Rat liver proteins on a pork protein diet versus a casein diet for 90 days

Male Sprague-Dawley rats ate semisynthetic diets for 90 days in which the only protein was either casein or isolated pork protein. Liver proteins were then compared by iTRAQ isobaric labelling. Sulfotransferases (SULTs), UDP-glucuronosyltransferases (UGTs) and glutathione S-transferases (GSTs) are phase II enzymes that attach sulfate, glucuronide or glutathione to drugs, steroids and other compounds so they can be excreted.

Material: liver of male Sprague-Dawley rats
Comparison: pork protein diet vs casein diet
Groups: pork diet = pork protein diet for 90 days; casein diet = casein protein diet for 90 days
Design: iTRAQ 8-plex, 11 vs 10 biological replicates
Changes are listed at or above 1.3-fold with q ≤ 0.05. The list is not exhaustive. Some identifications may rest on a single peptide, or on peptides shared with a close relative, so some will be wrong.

Of 1262 proteins compared, 69 were higher and 87 lower in “pork diet” than in “casein diet”.

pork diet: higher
B2m (Beta-2-microglobulin): 2.4x, 6/6 agree; Arfgap1 (ADP-ribosylation factor GTPase-activating protein 1): 2.2x, 5/5 agree; Fabp5 (Fatty acid-binding protein 5): 2.2x, 9/11 agree; Gm2a (GM2 ganglioside activator): 2.2x, 8/11 agree; V5QQQ4 (Galectin): 2.2x, 8/9 agree; F1LZG3 (Uncharacterized protein): 2.1x, 9/10 agree; Sumo2 (Small ubiquitin-like modifier 2): 2.1x, 7/8 agree; M0R855: 2.1x, 6/6 agree; Cox5a (Cytochrome c oxidase subunit 5A, mitochondrial): 2.1x, 11/11 agree; Phpt1 (Phosphohistidine phosphatase 1 (Predicted), isoform CRA_a): 2x, 11/11 agree; Aga (N(4)-(Beta-N-acetylglucosaminyl)-L-asparaginase): 2x, 8/9 agree; Ctsl (Procathepsin L): 2x, 8/8 agree; Fus (Fusion, derived from t(1216) malignant liposarcoma (Human)): 1.9x, 5/5 agree; Dhx9 (DEAH (Asp-Glu-Ala-His) box polypeptide 9 (Predicted)): 1.9x, 8/8 agree; Lgals1 (Galectin-1): 1.8x, 8/9 agree; Sec16a (Protein Sec16a): 1.8x, 8/9 agree; RGD1563812 (Protein RGD1560568): 1.8x, 6/8 agree; Asrgl1 (Isoaspartyl peptidase/L-asparaginase): 1.8x, 9/9 agree; Hnrnpab (CArG-binding factor A): 1.8x, 10/11 agree; Fkbp3 (Peptidyl-prolyl cis-trans isomerase): 1.8x, 8/11 agree; Atp5pd (ATP synthase peripheral stalk subunit d, mitochondrial): 1.8x, 6/8 agree; Dynlrb1 (Dynein light chain roadblock-type 1): 1.8x, 7/10 agree; Rbmxl1 (RNA binding motif protein, X-linked-like-1): 1.8x, 9/11 agree; Pin4 (Protein Pin4): 1.8x, 8/9 agree; Fabp1 (Fatty acid-binding protein, liver): 1.8x, 11/11 agree; Ppia (Peptidyl-prolyl cis-trans isomerase A): 1.8x, 10/11 agree; Prdx5 (Peroxiredoxin-5, mitochondrial): 1.7x, 10/11 agree; Dtx3l (Protein Dtx3l): 1.7x, 6/6 agree.
Hint2 (Histidine triad nucleotide binding protein 2 (Predicted), isoform CRA_a): 1.7x, 10/11 agree; Npc2 (Epididymal secretory protein 1): 1.7x, 7/10 agree; PrLZ (Prostate leucine zipper variant 2): 1.7x, 10/11 agree; Pcbd2 (Protein Pcbd2): 1.7x, 10/11 agree; Snx1 (Sorting nexin-1): 1.7x, 10/10 agree; Tstd3 (LOC500420 protein): 1.7x, 9/10 agree; Lsm7 (LSM7 homolog, U6 small nuclear RNA associated (S. cerevisiae) (Predicted), isoform CRA_d): 1.7x, 7/7 agree; Map1 (T-kininogen 1): 1.7x, 8/9 agree; Hnrnpm (Heterogeneous nuclear ribonucleoprotein M): 1.7x, 7/7 agree; Etfa (Electron transfer flavoprotein subunit alpha, mitochondrial): 1.7x, 10/11 agree; Pdzk1 (Na(+)/H(+) exchange regulatory cofactor NHE-RF3): 1.6x, 10/10 agree; Ndufs4 (NADH dehydrogenase [ubiquinone] iron-sulfur protein 4, mitochondrial): 1.6x, 10/11 agree; Cstb (Cystatin-B): 1.6x, 10/11 agree; Sfpq (Protein Sfpq): 1.6x, 11/11 agree; Hspe1 (10 kDa heat shock protein, mitochondrial): 1.6x, 9/11 agree; Gpx1 (Glutathione peroxidase 1): 1.6x, 7/8 agree; Tpd52l2 (Tumor protein D54): 1.6x, 9/9 agree; Hnrnpd (Heterogeneous nuclear ribonucleoprotein D0): 1.6x, 10/10 agree; Cfl1 (Cofilin-1): 1.6x, 10/11 agree; Pdlim1 (PDZ and LIM domain protein 1): 1.6x, 10/11 agree; LOC684822 (Protein LOC100909963): 1.6x, 8/9 agree; Pspc1 (Paraspeckle component 1): 1.6x, 7/7 agree; Hnrnpdl (Heterogeneous nuclear ribonucleoprotein D-like): 1.5x, 9/9 agree; Park7 (Parkinson disease protein 7 homolog): 1.5x, 10/11 agree; Gns (Glucosamine (N-acetyl)-6-sulfatase): 1.5x, 9/9 agree; Erp29 (Endoplasmic reticulum resident protein 29): 1.5x, 11/11 agree; Arfgap2 (ADP-ribosylation factor GTPase-activating protein 2): 1.5x, 9/11 agree; Pfn1 (Profilin-1): 1.5x, 10/11 agree.
Cald1 (Caldesmon 1, isoform CRA_b): 1.5x, 10/11 agree; Prdx1 (Peroxiredoxin-1): 1.5x, 10/11 agree; Hnrnpa1 (Hnrpa1 protein): 1.5x, 9/11 agree; LOC100360986 (Uncharacterized protein): 1.5x, 10/10 agree; Rad23b (UV excision repair protein RAD23 homolog B): 1.4x, 10/11 agree; Isca2 (Protein Isca2): 1.4x, 9/11 agree; Hspd1 (60 kDa heat shock protein, mitochondrial): 1.4x, 9/11 agree; Ctsc (Dipeptidyl peptidase 1): 1.4x, 11/11 agree; Pabpc1 (Polyadenylate-binding protein 1): 1.4x, 11/11 agree; Acat1 (Acetyl-CoA acetyltransferase, mitochondrial): 1.4x, 10/11 agree; Blvrb (Biliverdin reductase B (Flavin reductase (NADPH))): 1.4x, 10/11 agree; Nit2 (Omega-amidase NIT2): 1.4x, 10/11 agree; Cfl2 (Cofilin 2, muscle (Predicted), isoform CRA_b): 1.3x, 9/9 agree.

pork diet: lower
Sult1e1 (Sulfotransferase 1E1): 5.7x, 8/8 agree; Psme2 (Proteasome activator complex subunit 2): 5.2x, 7/7 agree; Ugt2b37 (UDP-glucuronosyltransferase 2B15): 4.1x, 7/7 agree; Sec14l4 (Protein Sec14l4): 3.8x, 6/6 agree; LOC100911483 (Protein LOC100911483): 3.4x, 7/7 agree; H4c2 (Histone H4): 3.3x, 11/11 agree; Mycbp (Protein Mycbp): 3.3x, 6/6 agree; Urad (Protein Urad): 3.2x, 11/11 agree; Tmed10 (Transmembrane emp24 domain-containing protein 10): 3.2x, 6/6 agree; Ugt2b15 (UDP-glucuronosyltransferase 2B15): 3.1x, 7/7 agree; M0R6B8: 3.1x, 8/8 agree; Gstm2 (Glutathione S-transferase Mu 2): 2.8x, 10/11 agree; crp (Pentraxin family member): 2.7x, 6/7 agree; Ugp2 (Protein Ugp2): 2.7x, 8/11 agree; Gstm1 (Rat glutathione S-transferase): 2.6x, 8/11 agree; Atp5pb (ATP synthase peripheral stalk subunit b, mitochondrial): 2.6x, 9/10 agree; S100a9 (Protein S100-A9): 2.5x, 8/8 agree; Afm (Afm protein): 2.5x, 8/8 agree; Ssr1 (Signal sequence receptor, alpha): 2.4x, 10/11 agree; Hsd3b5 (NADPH-dependent 3-keto-steroid reductase Hsd3b5): 2.4x, 5/5 agree; Sult1a1 (Sulfotransferase 1A1): 2.4x, 11/11 agree; Atp5pf (ATP synthase peripheral stalk subunit F6, mitochondrial): 2.3x, 10/11 agree; Gsta2 (Glutathione S-transferase alpha-2): 2.3x, 9/9 agree; Aldh7a1 (Alpha-aminoadipic semialdehyde dehydrogenase): 2.3x, 9/11 agree; Mix23 (Protein MIX23): 2.3x, 7/9 agree; Adss (Adenylosuccinate synthetase isozyme 2): 2.3x, 6/6 agree; Pgm1 (Phosphoglucomutase 1): 2.3x, 6/6 agree.
Ldha (L-lactate dehydrogenase A chain): 2.2x, 7/8 agree; Anxa5 (Annexin): 2.2x, 9/11 agree; Enpp1 (Ectonucleotide pyrophosphatase/phosphodiesterase family member 1): 2.2x, 7/7 agree; Lyrm5 (Protein Lyrm5): 2.1x, 7/7 agree; Ndufa5 (NADH dehydrogenase [ubiquinone] 1 alpha subcomplex subunit 5): 2.1x, 8/9 agree; Pgrmc1 (Membrane-associated progesterone receptor component 1): 2.1x, 8/9 agree; Napa (Alpha-soluble NSF attachment protein): 2.1x, 8/8 agree; Psmb1 (Proteasome subunit beta type-1): 2.1x, 8/9 agree; Abhd14b (Putative protein-lysine deacylase ABHD14B): 2.1x, 8/9 agree; Lman2 (Lman2 protein): 2.1x, 9/9 agree; Pex14 (Peroxisomal membrane protein PEX14): 2x, 9/9 agree; Itga1 (Integrin alpha-1): 2x, 11/11 agree; M0RDI1 (Glutathione S-transferase): 2x, 5/5 agree; Cth (Cystathionine gamma-lyase): 2x, 9/10 agree; Pon3 (Serum paraoxonase/lactonase 3): 2x, 7/10 agree; Gsta1 (Glutathione S-transferase alpha-1): 2x, 8/8 agree; Coq9 (Ubiquinone biosynthesis protein COQ9, mitochondrial): 2x, 9/9 agree; Oat (Ornithine aminotransferase, mitochondrial): 2x, 7/9 agree; Cisd1 (CDGSH iron-sulfur domain-containing protein 1): 2x, 9/11 agree; Ecm1 (Extracellular matrix protein 1): 1.9x, 7/8 agree; Ssr4 (Translocon-associated protein subunit delta): 1.9x, 7/8 agree; Sult1b1 (Sulfotransferase 1B1): 1.9x, 9/10 agree; Ckb (Creatine kinase B-type): 1.9x, 8/9 agree; Cyp2c11 (Cytochrome P450 2C11): 1.9x, 11/11 agree; Atp5f1c (ATP synthase F(1) complex subunit gamma, mitochondrial): 1.9x, 9/11 agree; Nadk2 (NAD kinase 2, mitochondrial): 1.9x, 9/11 agree; Apoe (Apolipoprotein E): 1.9x, 10/11 agree.
Cndp2 (Cytosolic non-specific dipeptidase): 1.9x, 7/8 agree; Agmat (Guanidino acid hydrolase, mitochondrial): 1.9x, 9/9 agree; LOC100365839 (40S ribosomal protein S3a): 1.8x, 8/10 agree; Lsm3 (LSM3 homolog, U6 small nuclear RNA associated (S. cerevisiae) (Predicted)): 1.8x, 6/6 agree; Atp5mf (ATP synthase F(0) complex subunit f, mitochondrial): 1.8x, 7/8 agree; RGD1565829 (Protein RGD1565829): 1.8x, 7/8 agree; Eci3 (Protein Eci3): 1.8x, 8/9 agree; Aldh8a1 (Protein Aldh8a1): 1.8x, 8/11 agree; Canx (Calnexin): 1.8x, 10/11 agree; Rnh1 (Ribonuclease inhibitor): 1.8x, 8/8 agree; Nucb2 (Nucleobindin 2, isoform CRA_b): 1.8x, 10/11 agree; Pon1 (Serum paraoxonase/arylesterase 1): 1.8x, 9/11 agree; Lrpap1 (Alpha-2-macroglobulin receptor-associated protein): 1.8x, 11/11 agree; Itgb1 (Integrin beta-1): 1.7x, 9/11 agree; Cyb5a (Cytochrome b5): 1.7x, 10/11 agree; Prkcsh (Protein Prkcsh): 1.7x, 10/11 agree; Hao1 (2-Hydroxyacid oxidase 1): 1.7x, 8/11 agree; Ces1d (Carboxylesterase 1D): 1.7x, 11/11 agree; F11r (Junctional adhesion molecule A): 1.7x, 9/9 agree; Cox4i1 (Cytochrome c oxidase subunit 4 isoform 1, mitochondrial): 1.7x, 9/9 agree; Cct3 (T-complex protein 1 subunit gamma): 1.7x, 9/11 agree; Selenbp1 (Uncharacterized protein): 1.7x, 10/11 agree; Hdhd3 (Haloacid dehalogenase-like hydrolase domain containing 3): 1.7x, 10/11 agree; Asgr1 (Asialoglycoprotein receptor 1): 1.6x, 10/11 agree; Alcam (CD166 antigen): 1.6x, 11/11 agree; Psmc2 (26S protease regulatory subunit 7): 1.6x, 9/9 agree; Sult1c1 (Sulfotransferase 1C1): 1.6x, 9/9 agree.
Qdpr (Dihydropteridine reductase): 1.6x, 10/11 agree; Dnajb11 (DnaJ homolog subfamily B member 11): 1.6x, 8/10 agree; Sirpa (Tyrosine-protein phosphatase non-receptor type substrate 1): 1.5x, 8/8 agree; Aldh9a1 (4-trimethylaminobutyraldehyde dehydrogenase): 1.5x, 10/11 agree; Pcca (Propionyl-CoA carboxylase alpha chain, mitochondrial): 1.5x, 9/11 agree; Rbks (Protein Rbks): 1.3x, 10/11 agree.

Many phase II conjugating enzymes are lower on pork protein, including Sult1e1, Sult1a1, Sult1b1, two Ugt2b forms, Gstm1, Gstm2 and Gsta2. Among the increases are several lysosomal proteins (cathepsin L, Aga, Gm2a, Gns) and the fatty acid-binding proteins Fabp1 and Fabp5. ATP synthase peripheral stalk subunits do not move together: subunits b and F6 are lower while subunit d is higher.